**Septin2 (Septin-2), Mus musculus (entries 1 to 245 of 491)**

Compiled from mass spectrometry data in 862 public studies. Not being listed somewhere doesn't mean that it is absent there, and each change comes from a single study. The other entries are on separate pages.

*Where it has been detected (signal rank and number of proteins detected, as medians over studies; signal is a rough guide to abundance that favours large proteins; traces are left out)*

liver endothelial cells | #100 of 4100 (1 study)
C2C12 cells | #170 of 7200 (1 study)
glomerular endothelial cells | #130 of 4000 (1 study)
cardiac endothelial cells | #100 of 2100 (1 study)
peritoneal mast cells | #180 of 4700 (1 study)
pericytes | #200 of 5000 (1 study)
dorsal root ganglion | #280 of 7900 (3 studies, 240 to 670)
mesangial cells | #200 of 3500 (1 study)
astrocytes | #280 of 6800 (2 studies, 160 to 400)
sciatic nerve | #260 of 5500 (6 studies, 76 to 700)
cortico-hippocampal neurons | #220 of 3800 (1 study)
kidney glomerulus | #340 of 8800 (1 study)
calvarial osteoblasts | #260 of 4800 (1 study)
bEnd.3 cells | #280 of 5300 (2 studies)
brain endothelial cells | #210 of 3100 (7 studies, 140 to 390)
small cell lung cancer cells | #290 of 5700 (1 study)
iKras PDAC cells | #280 of 5100 (1 study)
LM3 cells | #300 of 5800 (1 study)
lymph node fibroblastic reticular cells | #210 of 2800 (1 study)
liver sinusoidal endothelial cells | #330 of 6500 (1 study)
lung fibroblasts | #360 of 7100 (1 study)
cortical astrocytes | #160 of 1200 (1 study)
anterior presomitic mesoderm | #410 of 7500 (1 study)
neural progenitor cells | #230 of 2400 (3 studies, 200 to 870)
AML12 cells | #310 of 4100 (3 studies, 260 to 670)
posterior presomitic mesoderm | #420 of 7400 (1 study)
spinal cord neural stem cells | #360 of 5400 (1 study)
nucleus pulposus | #330 of 4300 (1 study)
somites | #430 of 7500 (1 study)
B16-F10 cells | #430 of 7400 (1 study)
lung endothelial cells | #150 of 900 (1 study)
tenocytes | #400 of 6200 (1 study)
NCU10K cells | #300 of 3600 (1 study)
osteoclasts | #300 of 3400 (1 study)
middle cerebral artery | #170 of 1100 (1 study)
3T3-L1 adipocytes | #280 of 3000 (1 study)
visceral adipose tissue | #420 of 6300 (2 studies, 340 to 500)
spinal cord | #300 of 3300 (6 studies, 230 to 650)
spinal cord macrophages | #490 of 8400 (1 study)
Hoxb8 progenitor cells | #380 of 4800 (1 study)
CLU177 cells | #350 of 4100 (1 study)
mammary tumor cells | #290 of 2800 (2 studies, 150 to 430)
C2C12 myoblasts | #230 of 1700 (1 study)
glomerulus | #360 of 4200 (5 studies, 190 to 680)
MPC3 cells | #280 of 2500 (1 study)
aortic root | #280 of 2400 (1 study)
embryo head | #490 of 7400 (1 study)
mIMCD-3 cells | #400 of 5100 (2 studies, 380 to 430)
NIH-3T3 cells | #370 of 4300 (9 studies, middle half 350 to 440)
subcutaneous adipose tissue | #450 of 6200 (2 studies, 410 to 500)
alveolar macrophages | #370 of 4000 (1 study)
CT26 cells | #270 of 2100 (1 study)
cortical cultures | #380 of 4200 (1 study)
macrophages | #440 of 5500 (2 studies, 340 to 540)
thoracic aorta | #390 of 4400 (2 studies, 340 to 450)
cortical thymic epithelial cells | #330 of 2900 (1 study)
embryonic fibroblasts | #420 of 4800 (26 studies, middle half 300 to 520)
cancer-associated fibroblasts | #450 of 5500 (1 study)
muscle stem cells | #470 of 5900 (2 studies, 350 to 590)
cortical cultures (Mus musculus with Human alphaherpesvirus 1) | #390 of 4100 (1 study)
CGR8 cells | #480 of 6000 (1 study)
forepaw | #360 of 3500 (1 study)
Hepa 1-6 cells | #550 of 7800 (1 study)
lung tumor-derived cells | #270 of 1800 (1 study)
epididymal white adipose tissue | #440 of 4800 (5 studies, 210 to 770)
blood progenitor cells | #600 of 8300 (1 study)
Hoxb8-derived macrophages | #470 of 5100 (2 studies, 440 to 510)
Ba/F3 cells | #440 of 4300 (2 studies, 390 to 490)
cochlea | #240 of 1300 (1 study)
hippocampal neurons | #570 of 7300 (2 studies, 420 to 720)
head | #510 of 5800 (1 study)
fetal liver HSPCs | #410 of 3800 (1 study)
kidney medullary cells | #440 of 4200 (1 study)
bone marrow monocytes | #440 of 4100 (1 study)
cultured microglia | #580 of 7000 (1 study)
neural stem cells | #420 of 3600 (4 studies, 120 to 670)
heart endothelial cells | #200 of 820 (1 study)
MEF cells | #510 of 5100 (1 study)
skeletal muscle endothelial cells | #200 of 810 (1 study)
back skin | #430 of 3600 (1 study)
tail tendon | #340 of 2300 (1 study)
fibroblasts | #500 of 4800 (1 study)
kidney abscess (Mus musculus with Staphylococcus aureus) | #330 of 2100 (1 study)
cerebral microvessels | #350 of 2300 (1 study)
skin fibroblasts | #540 of 5400 (1 study)
lung | #530 of 5000 (21 studies, middle half 380 to 620)
pancreatic cancer organoids | #540 of 5100 (1 study)
neuroblastoma tumor | #680 of 8200 (2 studies, 560 to 800)
TtT/GF cells | #340 of 2000 (1 study)
peritoneal exudate cells | #540 of 4700 (1 study)
small mesenteric artery | #260 of 1100 (1 study)
MutuDC cells | #630 of 6400 (1 study)
Hoxb8-FL cells | #400 of 2600 (1 study)
bone marrow inflammatory monocytes | #640 of 6700 (1 study)
diaphragm | #620 of 6100 (1 study)
blood plasma | #230 of 830 (3 studies, 140 to 750)
primary myoblasts | #580 of 5000 (2 studies, 450 to 700)
spinal cord stem cell cultures | #570 of 4900 (1 study)
BV-2 cells | #630 of 6000 (5 studies, 380 to 930)
abscess interface (Mus musculus with Staphylococcus aureus) | #390 of 2200 (1 study)
pulmonary artery smooth muscle cells | #390 of 2200 (1 study)
lens | #460 of 3100 (2 studies, 390 to 540)
Pfa1 embryonic fibroblasts | #370 of 1900 (1 study)
ovary | #710 of 6900 (2 studies, 660 to 760)
reprogrammed hepatocytes | #530 of 3800 (1 study)
aorta | #450 of 2800 (6 studies, 320 to 690)
preosteoclasts | #640 of 5600 (1 study)
kidney (Mus musculus with Mouse kidney parvovirus) | #400 of 2100 (1 study)
podocytes | #640 of 5500 (2 studies, 200 to 1100)
Purkinje cells | #450 of 2600 (1 study)
paw skin | #730 of 6900 (2 studies, 590 to 860)
lung tumor | #620 of 5000 (2 studies, 510 to 730)
IMG microglial cells | #770 of 7700 (2 studies, 590 to 950)
superior mesenteric artery | #430 of 2400 (1 study)
natural killer cells | #600 of 4600 (2 studies, 440 to 760)
activated CD4+ T cells | #600 of 4600 (2 studies, 520 to 680)
preMegE bone marrow progenitors | #580 of 4200 (1 study)
granulosa cells | #500 of 3200 (1 study)
circle of Willis | #560 of 4000 (1 study)
frontal cortex | #660 of 5400 (2 studies, 550 to 770)
sublingual gland | #560 of 3900 (1 study)
olfactory bulb | #540 of 3600 (3 studies, 460 to 620)
spleen | #740 of 6600 (11 studies, middle half 620 to 1100)
subcutaneous white adipose tissue | #710 of 6100 (3 studies, 530 to 2200)
gonadal white adipocytes | #800 of 7600 (1 study)
mast cells | #740 of 6600 (1 study)
C2C12 myotubes | #560 of 3700 (4 studies, 210 to 1100)
cortical GFP-negative cells | #580 of 3900 (2 studies, 550 to 610)
bone marrow-derived dendritic cells | #500 of 2900 (2 studies, 460 to 530)
preCFU-E bone marrow progenitors | #620 of 4400 (1 study)
CD8+ T cells | #750 of 6500 (15 studies, middle half 590 to 1100)
suprachiasmatic nucleus | #360 of 1500 (1 study)
E0771 cells | #720 of 6000 (1 study)
immortalized bone marrow-derived macrophages | #630 of 4400 (5 studies, 460 to 1100)
pancreatic cancer cells | #810 of 7100 (1 study)
bone marrow-derived dendritic cells (Mus musculus with Murine coronavirus) | #490 of 2600 (1 study)
cytotoxic T cells | #780 of 6600 (5 studies, 670 to 960)
retinal progenitor cells | #670 of 4700 (1 study)
B16 cells | #740 of 5600 (1 study)
dorsal root ganglion macrophages | #420 of 1900 (1 study)
submandibular gland | #620 of 3900 (1 study)
stomach | #890 of 7700 (3 studies, 690 to 2300)
bone marrow-derived macrophages | #610 of 3600 (13 studies, middle half 450 to 830)
activated T cells | #490 of 2300 (1 study)
blastocyst | #670 of 4300 (4 studies, 310 to 1600)
LLC cells | #760 of 5500 (1 study)
adipose tissue | #830 of 6500 (1 study)
cecum | #670 of 4200 (1 study)
spermatogonia | #800 of 5900 (2 studies, 530 to 1100)
embryonic stem cells | #730 of 4900 (26 studies, middle half 650 to 950)
neocortex | #760 of 5100 (1 study)
activated B cells | #930 of 7800 (2 studies, 840 to 1000)
RIL-175 cells | #460 of 1900 (1 study)
ileum | #660 of 3800 (2 studies, 240 to 1100)
AML cells | #800 of 5600 (1 study)
corpus callosum | #770 of 5100 (2 studies, 550 to 990)
distal colon | #840 of 6000 (1 study)
cortical neurons (Mus musculus with West Nile virus) | #760 of 4800 (1 study)
bone marrow pro/pre-B cells | #710 of 4200 (1 study)
RAW264.7 cells | #680 of 3800 (6 studies, 200 to 940)
activated splenocytes | #780 of 5000 (1 study)
colon (Mus musculus with Citrobacter rodentium) | #760 of 4700 (1 study)
GT1-7 cells | #680 of 3700 (1 study)
ventral tegmental area | #630 of 3200 (1 study)
J774A.1 cells | #640 of 3200 (2 studies, 260 to 1000)
testis | #870 of 5900 (7 studies, 520 to 1400)
spleen T cells | #660 of 3300 (1 study)
brainstem | #810 of 5000 (2 studies, 670 to 950)
hippocampal slice culture | #480 of 1800 (1 study)
cardiac outflow tract | #920 of 6200 (1 study)
immortalized macrophages | #680 of 3400 (2 studies, 640 to 720)
liver-recruited macrophages | #790 of 4600 (1 study)
bone marrow-derived macrophages (Mus musculus with Mycobacterium avium) | #540 of 2100 (1 study)
hematopoietic progenitor cells | #950 of 6600 (1 study)
hepatoma cells | #1100 of 8600 (1 study)
BMA3.1A7 cells | #880 of 5500 (1 study)
forebrain | #810 of 4700 (2 studies, 720 to 900)
MIN6 cells | #890 of 5600 (2 studies, 540 to 1300)
quadriceps muscle | #780 of 4200 (2 studies, 550 to 1000)
pancreatic islets | #920 of 5900 (5 studies, 730 to 1300)
proximal colon | #930 of 5900 (1 study)
microglia | #900 of 5600 (10 studies, middle half 690 to 1100)
EpH4 cells | #510 of 1800 (1 study)
lymph node T cells | #1000 of 7000 (1 study)
colon | #700 of 3300 (12 studies, middle half 640 to 940)
gastruloids | #860 of 5000 (1 study)
prefrontal cortex | #910 of 5600 (4 studies, 540 to 2000)
embryonic cerebral cortex | #950 of 6200 (2 studies, 770 to 1100)
muscle satellite cells | #630 of 2700 (1 study)
pluripotent stem cells | #1000 of 7000 (1 study)
hepatocellular carcinoma tumor | #410 of 1100 (1 study)
glomeruli | #1300 of 9700 (1 study)
Pfa1 cells | #820 of 4100 (1 study)
J774A.1 cells (Mus musculus with Mycobacterium smegmatis) | #270 of 430 (1 study)
pancreas | #810 of 4000 (4 studies, 170 to 1800)
thymus | #1100 of 7800 (3 studies, 800 to 1400)
aortic arch | #570 of 1900 (2 studies, 540 to 610)
ear dermis | #580 of 2000 (1 study)
Y1 cells | #760 of 3400 (1 study)
pre-B cells | #750 of 3000 (2 studies, 700 to 800)
kidney cortex | #570 of 1700 (2 studies, 390 to 750)
Neuro-2a cells | #1000 of 5200 (4 studies, 710 to 2000)
type II pneumocytes | #560 of 1600 (1 study)
Hoxb8-derived neutrophils | #860 of 3900 (1 study)
skin | #710 of 2600 (4 studies, 580 to 880)
thalamus | #990 of 5200 (2 studies, 700 to 1300)
striatum | #970 of 4900 (10 studies, middle half 550 to 1200)
γδT17 cells | #1100 of 6100 (1 study)
cerebral cortex | #950 of 4500 (15 studies, middle half 860 to 1300)
lung adenocarcinoma cells | #1000 of 5500 (1 study)
brown adipose tissue | #960 of 4500 (10 studies, middle half 750 to 1300)
hippocampus | #920 of 4100 (44 studies, middle half 740 to 1100)
renal proximal tubule cells | #650 of 2000 (1 study)
kidney | #1000 of 4800 (26 studies, middle half 750 to 1400)
Th2 cells | #1200 of 7200 (2 studies)
gastric epithelial cells | #960 of 4400 (1 study)
cerebellum | #990 of 4500 (10 studies, middle half 770 to 1800)
LSK hematopoietic stem and progenitor cells | #570 of 1500 (1 study)
bone marrow | #980 of 4400 (4 studies, 680 to 2800)
peripheral nerve | #800 of 2900 (1 study)
cecal submucosal edema | #680 of 2100 (1 study)
brain | #1000 of 4700 (44 studies, middle half 790 to 1200)
spleen B cells | #1100 of 5900 (2 studies, 980 to 1300)
back skin dermis | #650 of 1900 (1 study)
cerebrospinal fluid | #790 of 2800 (1 study)
reticulocytes | #670 of 2000 (1 study)
spermatocytes | #1300 of 7000 (1 study)
seminal vesicle | #360 of 560 (1 study)
embryonic heart ventricle | #340 of 500 (1 study)
round spermatids | #1200 of 6100 (2 studies, 1000 to 1300)
T-cell blasts | #970 of 4100 (1 study)
neural retina | #1200 of 6200 (2 studies, 1100 to 1300)
RAW264.7 cells (Mus musculus with Streptococcus suis) | #820 of 2800 (1 study)
leukemia stem cells | #1200 of 6100 (2 studies, 830 to 1600)
hypothalamus | #980 of 3900 (9 studies, middle half 910 to 1200)
lens fiber cells | #750 of 2300 (1 study)
intestinal smooth muscle | #490 of 960 (1 study)
CD4+ T cells | #1200 of 6100 (9 studies, middle half 1100 to 1400)
hematopoietic stem cells | #620 of 1500 (3 studies, 440 to 740)
dentate gyrus | #990 of 3800 (2 studies, 520 to 1400)
induced regulatory T cells | #980 of 3800 (1 study)
cortical neurons | #1200 of 5200 (8 studies, middle half 810 to 1400)
ventral mesencephalon | #610 of 1500 (1 study)
mixed forebrain culture | #930 of 3300 (1 study)
muscle | #960 of 3500 (2 studies, 850 to 1100)